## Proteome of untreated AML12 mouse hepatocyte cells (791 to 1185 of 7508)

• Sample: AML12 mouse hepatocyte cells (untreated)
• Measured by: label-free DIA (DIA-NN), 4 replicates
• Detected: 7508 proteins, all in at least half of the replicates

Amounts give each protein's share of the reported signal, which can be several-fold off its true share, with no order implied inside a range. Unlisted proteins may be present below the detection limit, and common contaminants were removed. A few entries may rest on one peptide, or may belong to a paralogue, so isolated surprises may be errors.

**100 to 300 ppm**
gene,accession,protein_name
Aacs,Q9D2R0,Acetoacetyl-CoA synthetase
Abcf1,Q6P542,ATP-binding cassette sub-family F member 1
Abcg2,Q7TMS5,Broad substrate specificity ATP-binding cassette transporter ABCG2
Abhd14b,Q8VCR7,Putative protein-lysine deacylase ABHD14B
Abracl,Q4KML4,Costars family protein ABRACL
Acaa1a,Q921H8,"3-ketoacyl-CoA thiolase A, peroxisomal"
Acaa1b/Acaa1a,Q8VCH0,"3-ketoacyl-CoA thiolase B, peroxisomal"
Acaca,Q5SWU9,Acetyl-CoA carboxylase 1
Acadvl,P50544,"Very long-chain specific acyl-CoA dehydrogenase, mitochondrial"
Acat1,Q8QZT1,"Acetyl-CoA acetyltransferase, mitochondrial"
Acot13,Q9CQR4,Acyl-coenzyme A thioesterase 13
Acot9,Q9R0X4,"Acyl-coenzyme A thioesterase 9, mitochondrial"
Acsf2,Q8VCW8,"Medium-chain acyl-CoA ligase ACSF2, mitochondrial"
Acsl1/Acsl5,P41216,Long-chain-fatty-acid--CoA ligase 1
Acsl4,Q9QUJ7,Long-chain-fatty-acid--CoA ligase 4
Acsl5,Q8JZR0,Long-chain-fatty-acid--CoA ligase 5
Actl6a,Q9Z2N8,Actin-like protein 6A
Adrm1,Q9JKV1,Proteasomal ubiquitin receptor ADRM1
Adsl,P54822,Adenylosuccinate lyase
Ahsa1,Q8BK64,Activator of 90 kDa heat shock protein ATPase homolog 1
Aimp1,P31230,Aminoacyl tRNA synthase complex-interacting multifunctional protein 1
Aip,O08915,AH receptor-interacting protein
Alad,P10518,Delta-aminolevulinic acid dehydratase
Aldh18a1,Q9Z110,Delta-1-pyrroline-5-carboxylate synthase
Aldh1l1,Q8R0Y6,Cytosolic 10-formyltetrahydrofolate dehydrogenase
Anxa7,Q07076,Annexin A7
Ap1b1/Ap2b1,O35643,AP-1 complex subunit beta-1
Ap1m1,P35585,AP-1 complex subunit mu-1
Api5,O35841,Apoptosis inhibitor 5
Arf5,P84084,ADP-ribosylation factor 5
Arf6,P62331,ADP-ribosylation factor 6
Arhgap1,Q5FWK3,Rho GTPase-activating protein 1
Arid1b,E9Q4N7,AT-rich interactive domain-containing protein 1B
Arl1,P61211,ADP-ribosylation factor-like protein 1
Arl6ip1,Q9JKW0,ADP-ribosylation factor-like protein 6-interacting protein 1
Arpc1a,Q9R0Q6,Actin-related protein 2/3 complex subunit 1A
Arpc5l,Q9D898,Actin-related protein 2/3 complex subunit 5-like protein
Arpin,Q9D0A3,Arpin
Asah1,Q9WV54,Acid ceramidase
Atg7,Q9D906,Ubiquitin-like modifier-activating enzyme ATG7
Atp1b3,P97370,Sodium/potassium-transporting ATPase subunit beta-3
Atp5mk,Q78IK2,"ATP synthase F(0) complex subunit k, mitochondrial"
Atp5pd,Q9DCX2,"ATP synthase peripheral stalk subunit d, mitochondrial"
Atp6v1e1,P50518,V-type proton ATPase subunit E 1
Atp6v1g1,Q9CR51,V-type proton ATPase subunit G 1
Atxn10,P28658,Ataxin-10
Baz1b,Q9Z277,Tyrosine-protein kinase BAZ1B
Baz2a,Q91YE5,Bromodomain adjacent to zinc finger domain protein 2A
Bcap31,Q61335,B-cell receptor-associated protein 31
Bclaf1,Q8K019,Bcl-2-associated transcription factor 1
Bid,P70444,BH3-interacting domain death agonist
Blvra,Q9CY64,Biliverdin reductase A
Btf3,Q64152,Transcription factor BTF3
Bzw2/Bzw1,Q91VK1,eIF5-mimic protein 1
C1qbp,O35658,"Complement component 1 Q subcomponent-binding protein, mitochondrial"
Cad,B2RQC6,Multifunctional protein CAD
Calu,O35887,Calumenin
Capn1,O35350,Calpain-1 catalytic subunit
Capn2,O08529,Calpain-2 catalytic subunit
Capza2,P47754,F-actin-capping protein subunit alpha-2
Cavin2,Q63918,Caveolae-associated protein 2
Cbx3,P23198,Chromobox protein homolog 3
Cd14,P10810,Monocyte differentiation antigen CD14
Cdv3,Q4VAA2,Protein CDV3
Celf1,P28659,CUGBP Elav-like family member 1
Cept1,Q8BGS7,Choline/ethanolaminephosphotransferase 1
Chchd3,Q9CRB9,MICOS complex subunit Mic19
Chmp2a,Q9DB34,Charged multivesicular body protein 2a
Chmp4b,Q9D8B3,Charged multivesicular body protein 4b
Chordc1,Q9D1P4,Cysteine and histidine-rich domain-containing protein 1
Cltb,Q6IRU5,Clathrin light chain B
Clu,Q06890,Clusterin
Cluh,Q5SW19,Clustered mitochondria protein homolog
Cnn3,Q9DAW9,Calponin-3
Cnpy2,Q9QXT0,Protein canopy homolog 2
Colgalt1,Q8K297,Procollagen galactosyltransferase 1
Cope,O89079,Coatomer subunit epsilon
Copg1,Q9QZE5,Coatomer subunit gamma-1
Copg2/Copg1,Q9QXK3,Coatomer subunit gamma-2
Cops3,O88543,COP9 signalosome complex subunit 3
Cox5b,P19536,"Cytochrome c oxidase subunit 5B, mitochondrial"
Cox6b1,P56391,Cytochrome c oxidase subunit 6B1
Cox6c,Q9CPQ1,Cytochrome c oxidase subunit 6C
Cpne1,Q8C166,Copine-1
Cpne2/Cpne7/Cpne9/…,P59108,Copine-2
Cpne3/Cpne1,Q8BT60,Copine-3
Cpsf6,Q6NVF9,Cleavage and polyadenylation specificity factor subunit 6
Cpt1a/Cpt1b,P97742,"Carnitine O-palmitoyltransferase 1, liver isoform"
Crk,Q64010,Adapter molecule crk
Cryz,P47199,Quinone oxidoreductase
Csde1,Q91W50,Cold shock domain-containing protein E1
Csnk2a1,Q60737,Casein kinase II subunit alpha
Ctnna2,Q61301,Catenin alpha-2
Ctnnb1,Q02248,Catenin beta-1
Ctps1,P70698,CTP synthase 1
Ctsb,P10605,Cathepsin B
Cyrib,Q921M7,CYFIP-related Rac1 interactor B
Cystm1,Q8K353,Cysteine-rich and transmembrane domain-containing protein 1
Dbnl,Q62418,Drebrin-like protein
Dctn2,Q99KJ8,Dynactin subunit 2
Ddx3x,Q62167,ATP-dependent RNA helicase DDX3X
Decr1,Q9CQ62,"2,4-dienoyl-CoA reductase [(3E)-enoyl-CoA-producing], mitochondrial"
Dek,Q7TNV0,Protein DEK
Dkc1,Q9ESX5,H/ACA ribonucleoprotein complex subunit DKC1
Dlat,Q8BMF4,"Dihydrolipoyllysine-residue acetyltransferase component of pyruvate dehydrogenase complex, mitochondrial"
Dld,O08749,"Dihydrolipoyl dehydrogenase, mitochondrial"
Dlst,Q9D2G2,"Dihydrolipoyllysine-residue succinyltransferase component of 2-oxoglutarate dehydrogenase complex, mitochondrial"
Dnaja1,P63037,DnaJ homolog subfamily A member 1
Dnaja2,Q9QYJ0,DnaJ homolog subfamily A member 2
Dnm1/Dnm2,P39053,Dynamin-1
Dnm1l,Q8K1M6,Dynamin-1-like protein
Dnm2,P39054,Dynamin-2
Dpysl4,O35098,Dihydropyrimidinase-related protein 4
Drg1,P32233,Developmentally-regulated GTP-binding protein 1
Drg2,Q9QXB9,Developmentally-regulated GTP-binding protein 2
Dtymk,P97930,Thymidylate kinase
Dync1i2,O88487,Cytoplasmic dynein 1 intermediate chain 2
Dync1li1,Q8R1Q8,Cytoplasmic dynein 1 light intermediate chain 1
Dynll1/Dynll2,P63168,"Dynein light chain 1, cytoplasmic"
Ech1,O35459,"Delta(3,5)-Delta(2,4)-dienoyl-CoA isomerase, mitochondrial"
Eci1,P42125,"Enoyl-CoA delta isomerase 1, mitochondrial"
Efhd2,Q9D8Y0,EF-hand domain-containing protein D2
Ehd3/Ehd1,Q9QXY6,EH domain-containing protein 3
Ehd4,Q9EQP2,EH domain-containing protein 4
Eif1/Eif1b,P48024,Eukaryotic translation initiation factor 1
Eif3j1,Q3UGC7,Eukaryotic translation initiation factor 3 subunit J-A
Eif3m,Q99JX4,Eukaryotic translation initiation factor 3 subunit M
Eif4g2,Q62448,Eukaryotic translation initiation factor 4 gamma 2
Eif5,P59325,Eukaryotic translation initiation factor 5
Eif5b,Q05D44,Eukaryotic translation initiation factor 5B
Elob,P62869,Elongin-B
Eps8l2,Q99K30,Epidermal growth factor receptor kinase substrate 8-like protein 2
Erp29,P57759,Endoplasmic reticulum resident protein 29
Ewsr1,Q61545,RNA-binding protein EWS
Fads1,Q920L1,Acyl-CoA (8-3)-desaturase
Fads2,Q9Z0R9,Acyl-CoA 6-desaturase
Farsa,Q8C0C7,Phenylalanine--tRNA ligase alpha subunit
Fdx1,P46656,"Adrenodoxin, mitochondrial"
Flnc,Q8VHX6,Filamin-C
G6pdx,Q00612,Glucose-6-phosphate 1-dehydrogenase X
Gar1,Q9CY66,H/ACA ribonucleoprotein complex subunit 1
Gckr,Q91X44,Glucokinase regulatory protein
Gcn1,E9PVA8,Stalled ribosome sensor GCN1
Get3,O54984,ATPase GET3
Gimap4,Q99JY3,GTPase IMAP family member 4
Glod4,Q9CPV4,Glyoxalase domain-containing protein 4
Gmfb/Gmfg,Q9CQI3,Glia maturation factor beta
Gna11/Gnaq/Gna14,P21278,Guanine nucleotide-binding protein subunit alpha-11
Gnai3,Q9DC51,Guanine nucleotide-binding protein G(i) subunit alpha-3
Gnas,P63094,Guanine nucleotide-binding protein G(s) subunit alpha isoforms short
Gorasp2,Q99JX3,Golgi reassembly-stacking protein 2
Gpd1l,Q3ULJ0,Glycerol-3-phosphate dehydrogenase 1-like protein
Gpt,Q8QZR5,Alanine aminotransferase 1
Gspt1,Q8R050,Eukaryotic peptide chain release factor GTP-binding subunit ERF3A
Gss,P51855,Glutathione synthetase
Hadh,Q61425,"Hydroxyacyl-coenzyme A dehydrogenase, mitochondrial"
Hadha,Q8BMS1,"Trifunctional enzyme subunit alpha, mitochondrial"
Hk1/Hkdc1,P17710,Hexokinase-1
Hm13,Q9D8V0,Signal peptide peptidase
Hmga1,P17095,High mobility group protein HMG-I/HMG-Y
Hmgb3,O54879,High mobility group protein B3
Hnrnpdl,Q9Z130,Heterogeneous nuclear ribonucleoprotein D-like
Hnrnpul2,Q00PI9,Heterogeneous nuclear ribonucleoprotein U-like protein 2
Hp1bp3,Q3TEA8,Heterochromatin protein 1-binding protein 3
Hsd17b4,P51660,Peroxisomal multifunctional enzyme type 2
Iars2,Q8BIJ6,"Isoleucine--tRNA ligase, mitochondrial"
Igf2bp2/Igf2bp3,Q5SF07,Insulin-like growth factor 2 mRNA-binding protein 2
Ilk,O55222,Scaffold protein ILK
Ipo9,Q91YE6,Importin-9
Irgm1,Q60766,Immunity-related GTPase family M protein 1
Isyna1,Q9JHU9,Inositol-3-phosphate synthase 1
Itga2b,Q9QUM0,Integrin alpha-IIb
Itgb6,Q9Z0T9,Integrin beta-6
Jakmip3,Q5DTN8,Janus kinase and microtubule-interacting protein 3
Jup,Q02257,Junction plakoglobin
Kdm1a,Q6ZQ88,Lysine-specific histone demethylase 1A
Kif11,Q6P9P6,Kinesin-like protein KIF11
Kif5b,Q61768,Kinesin-1 heavy chain
Kif5c/Kif5a/Kif5b,P28738,Kinesin heavy chain isoform 5C
Kmo,Q91WN4,Kynurenine 3-monooxygenase
Kpna4/Kpna3,O35343,Importin subunit alpha-3
Lactb2,Q99KR3,Endoribonuclease LACTB2
Lad1,P57016,Ladinin-1
Lbr,Q3U9G9,Delta(14)-sterol reductase LBR
Lgals3bp,Q07797,Galectin-3-binding protein
Lman1,Q9D0F3,Protein ERGIC-53
Lman2,Q9DBH5,Vesicular integral-membrane protein VIP36
Lrpprc,Q6PB66,"Leucine-rich PPR motif-containing protein, mitochondrial"
Lsm3,P62311,U6 snRNA-associated Sm-like protein LSm3
Lsm8,Q6ZWM4,U6 snRNA-associated Sm-like protein LSm8
Lss,Q8BLN5,Lanosterol synthase
Lta4h,P24527,Leukotriene A-4 hydrolase
Luc7l2,Q7TNC4,Putative RNA-binding protein Luc7-like 2
Lypla1,P97823,Acyl-protein thioesterase 1
M6pr,P24668,Cation-dependent mannose-6-phosphate receptor
Map4,P27546,Microtubule-associated protein 4
Mapk12/Mapk14/Mapk8/…,O08911,Mitogen-activated protein kinase 12
Mapk3,Q63844,Mitogen-activated protein kinase 3
Mapre1,Q61166,Microtubule-associated protein RP/EB family member 1
Marcks,P26645,Myristoylated alanine-rich C-kinase substrate
Mars1,Q68FL6,"Methionine--tRNA ligase, cytoplasmic"
Mcm4,P49717,DNA replication licensing factor MCM4
Mcts1,Q9DB27,Malignant T-cell-amplified sequence 1
Metap1,Q8BP48,Methionine aminopeptidase 1
Mfge8,P21956,Lactadherin
Mgst3,Q9CPU4,"Glutathione S-transferase 3, mitochondrial"
Mrpl12,Q9DB15,Large ribosomal subunit protein bL12m
Mta2,Q9R190,Metastasis-associated protein MTA2
Mtarc2,Q922Q1,Mitochondrial amidoxime reducing component 2
Mtch2,Q791V5,Mitochondrial carrier homolog 2
Mtdh,Q80WJ7,Protein LYRIC
Myg1,Q9JK81,MYG1 exonuclease
Myo18a,Q9JMH9,Unconventional myosin-XVIIIa
Nap1l4,Q78ZA7,Nucleosome assembly protein 1-like 4
Ndufb10,Q9DCS9,NADH dehydrogenase [ubiquinone] 1 beta subcomplex subunit 10
Ndufs1,Q91VD9,"NADH-ubiquinone oxidoreductase 75 kDa subunit, mitochondrial"
Ndufs2,Q91WD5,"NADH dehydrogenase [ubiquinone] iron-sulfur protein 2, mitochondrial"
Ndufs3,Q9DCT2,"NADH dehydrogenase [ubiquinone] iron-sulfur protein 3, mitochondrial"
Ndufv2,Q9D6J6,"NADH dehydrogenase [ubiquinone] flavoprotein 2, mitochondrial"
Nedd8,P29595,Ubiquitin-like protein NEDD8
Niban2,Q8R1F1,Protein Niban 2
Nipsnap1,O55125,Protein NipSnap homolog 1
Nmt1,O70310,Glycylpeptide N-tetradecanoyltransferase 1
Nop58,Q6DFW4,Nucleolar protein 58
Npepps,Q11011,Puromycin-sensitive aminopeptidase
Nras/Kras,P08556,GTPase NRas
Nsf,P46460,Vesicle-fusing ATPase
Nsun2,Q1HFZ0,RNA cytosine C(5)-methyltransferase NSUN2
Nt5c,Q9JM14,"5'(3')-deoxyribonucleotidase, cytosolic type"
Nt5c2,Q3V1L4,Cytosolic purine 5'-nucleotidase
Nucks1,Q80XU3,Nuclear ubiquitous casein and cyclin-dependent kinase substrate 1
Nudcd2,Q9CQ48,NudC domain-containing protein 2
Nudt21,Q9CQF3,Cleavage and polyadenylation specificity factor subunit 5
Numa1,E9Q7G0,Nuclear mitotic apparatus protein 1
Nup93,Q8BJ71,Nuclear pore complex protein Nup93
Ostf1,Q62422,Osteoclast-stimulating factor 1
Oxct1,Q9D0K2,"Succinyl-CoA:3-ketoacid coenzyme A transferase 1, mitochondrial"
Oxsr1,Q6P9R2,Serine/threonine-protein kinase OSR1
Pabpn1,Q8CCS6,Polyadenylate-binding protein 2
Padi2,Q08642,Protein-arginine deiminase type-2
Pafah1b1,P63005,Platelet-activating factor acetylhydrolase IB subunit beta
Pafah1b2,Q61206,Platelet-activating factor acetylhydrolase IB subunit alpha2
Pafah1b3,Q61205,Platelet-activating factor acetylhydrolase IB subunit alpha1
Pdcd10,Q8VE70,Programmed cell death protein 10
Pdcd5,P56812,Programmed cell death protein 5
Pdhb,Q9D051,"Pyruvate dehydrogenase E1 component subunit beta, mitochondrial"
Pdlim5,Q8CI51,PDZ and LIM domain protein 5
Pelp1,Q9DBD5,"Proline-, glutamic acid- and leucine-rich protein 1"
Pepd,Q11136,Xaa-Pro dipeptidase
Pfas,Q5SUR0,Phosphoribosylformylglycinamidine synthase
Pfdn2,O70591,Prefoldin subunit 2
Pfkl/Pfkm/Pfkp,P12382,"ATP-dependent 6-phosphofructokinase, liver type"
Pgls,Q9CQ60,6-phosphogluconolactonase
Pgp,Q8CHP8,Glycerol-3-phosphate phosphatase
Pitpna/Pitpnb,P53810,Phosphatidylinositol transfer protein alpha isoform
Plaa,P27612,Phospholipase A-2-activating protein
Plscr1,Q9JJ00,Phospholipid scramblase 1
Pmpcb/Uqcrc1,Q9CXT8,Mitochondrial-processing peptidase subunit beta
Ppm1g,Q61074,Protein phosphatase 1G
Ppp1cb,P62141,Serine/threonine-protein phosphatase PP1-beta catalytic subunit
Ppp1r7,Q3UM45,Protein phosphatase 1 regulatory subunit 7
Pqbp1,Q91VJ5,Polyglutamine-binding protein 1
Prkaa1,Q5EG47,5'-AMP-activated protein kinase catalytic subunit alpha-1
Prmt5,Q8CIG8,Protein arginine N-methyltransferase 5
Prpf8,Q99PV0,Pre-mRNA-processing-splicing factor 8
Psma2,P49722,Proteasome subunit alpha type-2
Psmb7,P70195,Proteasome subunit beta type-7
Psmb8,P28063,Proteasome subunit beta type-8
Psmc4,P54775,26S proteasome regulatory subunit 6B
Psmc6,P62334,26S proteasome regulatory subunit 10B
Psmd2,Q8VDM4,26S proteasome non-ATPase regulatory subunit 2
Psmd5,Q8BJY1,26S proteasome non-ATPase regulatory subunit 5
Psme1,P97371,Proteasome activator complex subunit 1
Psme2,P97372,Proteasome activator complex subunit 2
Psme3,P61290,Proteasome activator complex subunit 3
Psph,Q99LS3,Phosphoserine phosphatase
Ptges3,Q9R0Q7,Prostaglandin E synthase 3
Ptpa,P58389,Serine/threonine-protein phosphatase 2A activator
Puf60,Q3UEB3,Poly(U)-binding-splicing factor PUF60
Rab10,P61027,Ras-related protein Rab-10
Rab21,P35282,Ras-related protein Rab-21
Rab3d/Rab8a/Rab8b/…,P35276,Ras-related protein Rab-3D
Ralb,Q9JIW9,Ras-related protein Ral-B
Rbbp7,Q60973,Histone-binding protein RBBP7
Rbm14,Q8C2Q3,RNA-binding protein 14
Rdx,P26043,Radixin
Rhoa,Q9QUI0,Transforming protein RhoA
Rhob/Rhoc/Rhoa,P62746,Rho-related GTP-binding protein RhoB
Rnps1,Q99M28,RNA-binding protein with serine-rich domain 1
Rpl37a,P61514,Large ribosomal subunit protein eL43
Rras/Rras2,P10833,Ras-related protein R-Ras
Rrbp1,Q99PL5,Ribosome-binding protein 1
Rrm2/Rrm2b,P11157,Ribonucleoside-diphosphate reductase subunit M2
Rrp12,Q6P5B0,RRP12-like protein
Rsl1d1,Q8BVY0,Ribosomal L1 domain-containing protein 1
Rtcb,Q99LF4,RNA-splicing ligase RtcB homolog
RTRAF,Q9CQE8,"RNA transcription, translation and transport factor protein"
Sae1,Q9R1T2,SUMO-activating enzyme subunit 1
Samm50,Q8BGH2,Sorting and assembly machinery component 50 homolog
Sar1b,Q9CQC9,Small COPII coat GTPase SAR1B
Septin11/Septin6,Q8C1B7,Septin-11
Septin9,Q80UG5,Septin-9
Sf1,Q64213,Splicing factor 1
Sf3a3,Q9D554,Splicing factor 3A subunit 3
Sf3b1,Q99NB9,Splicing factor 3B subunit 1
Sfxn1,Q99JR1,Sideroflexin-1
Sh3bgrl3,Q91VW3,SH3 domain-binding glutamic acid-rich-like protein 3
Skp1,Q9WTX5,S-phase kinase-associated protein 1
Slc25a10,Q9QZD8,Mitochondrial dicarboxylate carrier
Slc25a11,Q9CR62,Mitochondrial 2-oxoglutarate/malate carrier protein
Slc25a12/Slc25a13,Q8BH59,"Electrogenic aspartate/glutamate antiporter SLC25A12, mitochondrial"
Slc25a24,Q8BMD8,Mitochondrial adenyl nucleotide antiporter SLC25A24
Smarca1/Smarca5,Q6PGB8,SWI/SNF-related matrix-associated actin-dependent regulator of chromatin subfamily A member 1
Smarca5,Q91ZW3,SWI/SNF-related matrix-associated actin-dependent regulator of chromatin subfamily A member 5
Smc3,Q9CW03,Structural maintenance of chromosomes protein 3
Snrnp200,Q6P4T2,U5 small nuclear ribonucleoprotein 200 kDa helicase
Snrnp70,Q62376,U1 small nuclear ribonucleoprotein 70 kDa
Snrpa,Q62189,U1 small nuclear ribonucleoprotein A
Snrpa1,P57784,U2 small nuclear ribonucleoprotein A'
Snrpd1,P62315,Small nuclear ribonucleoprotein Sm D1
Snx2/Snx1,Q9CWK8,Sorting nexin-2
Snx5,Q9D8U8,Sorting nexin-5
Sod2,P09671,"Superoxide dismutase [Mn], mitochondrial"
Spta1/Sptan1,P08032,"Spectrin alpha chain, erythrocytic 1"
Srrt,Q99MR6,Serrate RNA effector molecule homolog
Srsf10,Q9R0U0,Serine/arginine-rich splicing factor 10
Ssbp1,Q9CYR0,"Single-stranded DNA-binding protein, mitochondrial"
Ssr1,Q9CY50,Translocon-associated protein subunit alpha
Ssr3,Q9DCF9,Translocon-associated protein subunit gamma
Ssr4,Q62186,Translocon-associated protein subunit delta
Ssrp1,Q08943,FACT complex subunit SSRP1
Stom,P54116,Stomatin
Strap,Q9Z1Z2,Serine-threonine kinase receptor-associated protein
Suclg2,Q9Z2I8,"Succinate--CoA ligase [GDP-forming] subunit beta, mitochondrial"
Sugt1,Q9CX34,Protein SGT1 homolog
Syngr2,O55101,Synaptogyrin-2
Tars3/Tars1,Q8BLY2,"Threonine--tRNA ligase 2, cytoplasmic"
Tax1bp3,Q9DBG9,Tax1-binding protein 3
Tbca,P48428,Tubulin-specific chaperone A
Tcea1,P10711,Transcription elongation factor A protein 1
Tes,P47226,Testin
Thop1,Q8C1A5,Thimet oligopeptidase
Thrap3,Q569Z6,Thyroid hormone receptor-associated protein 3
Tia1/Tial1,P52912,Cytotoxic granule associated RNA binding protein TIA1
Timm13,P62075,Mitochondrial import inner membrane translocase subunit Tim13
Timm23,Q9WTQ8,Mitochondrial import inner membrane translocase subunit Tim23
Timm50,Q9D880,Mitochondrial import inner membrane translocase subunit TIM50
Tkfc,Q8VC30,Triokinase/FMN cyclase
Tln1,P26039,Talin-1
Tm9sf2,P58021,Transmembrane 9 superfamily member 2
Tma7,Q8K003,Translation machinery-associated protein 7
Tmed9,Q99KF1,Transmembrane emp24 domain-containing protein 9
Tmem106b,Q80X71,Transmembrane protein 106B
Tmem176b,Q9R1Q6,Transmembrane protein 176B
Tmem33,Q9CR67,Transmembrane protein 33
Tmem43,Q9DBS1,Transmembrane protein 43
Tmsb10,Q6ZWY8,Thymosin beta-10
Tmsb4x/Tmsb10,P20065,Thymosin beta-4
Tomm20,Q9DCC8,Mitochondrial import receptor subunit TOM20 homolog
Tomm34,Q9CYG7,Mitochondrial import receptor subunit TOM34
Tomm40,Q9QYA2,Mitochondrial import receptor subunit TOM40 homolog
Tomm70,Q9CZW5,Mitochondrial import receptor subunit TOM70
Top1,Q04750,DNA topoisomerase 1
Tpd52l2,Q9CYZ2,Tumor protein D54
Tpp2,Q64514,Tripeptidyl-peptidase 2
Tra2a,Q6PFR5,Transformer-2 protein homolog alpha
Trnt1,Q8K1J6,"CCA tRNA nucleotidyltransferase 1, mitochondrial"
Tsg101,Q61187,Tumor susceptibility gene 101 protein
Tsn,Q62348,Translin
Tst,P52196,Thiosulfate sulfurtransferase
Ttll12,Q3UDE2,Tubulin--tyrosine ligase-like protein 12
Tubb2b,Q9CWF2,Tubulin beta-2B chain
Ube2k,P61087,Ubiquitin-conjugating enzyme E2 K
Ubfd1,Q78JW9,Ubiquitin domain-containing protein UBFD1
Ubl5,Q9EPV8,Ubiquitin-like protein 5
Ubqln1,Q8R317,Ubiquilin-1
Ubxn2b,Q0KL01,UBX domain-containing protein 2B
Uchl5,Q9WUP7,Ubiquitin carboxyl-terminal hydrolase isozyme L5
Ufm1,P61961,Ubiquitin-fold modifier 1
Ugt1a6,Q64435,UDP-glucuronosyltransferase 1A6
Upf1,Q9EPU0,Regulator of nonsense transcripts 1
Uqcrfs1,Q9CR68,"Cytochrome b-c1 complex subunit Rieske, mitochondrial"
Uso1,Q9Z1Z0,General vesicular transport factor p115
Usp14,Q9JMA1,Ubiquitin carboxyl-terminal hydrolase 14
Usp9x,P70398,Ubiquitin carboxyl-terminal hydrolase 9X
Vapa,Q9WV55,Vesicle-associated membrane protein-associated protein A
Vasp,P70460,Vasodilator-stimulated phosphoprotein
Vat1,Q62465,Synaptic vesicle membrane protein VAT-1 homolog
Vps29,Q9QZ88,Vacuolar protein sorting-associated protein 29
Wars1,P32921,"Tryptophan--tRNA ligase, cytoplasmic"
Wdr77,Q99J09,Methylosome protein WDR77
Xpnpep1,Q6P1B1,Xaa-Pro aminopeptidase 1
Xpo1,Q6P5F9,Exportin-1
Ybx3,Q9JKB3,Y-box-binding protein 3
Znf207,Q9JMD0,BUB3-interacting and GLEBS motif-containing protein ZNF207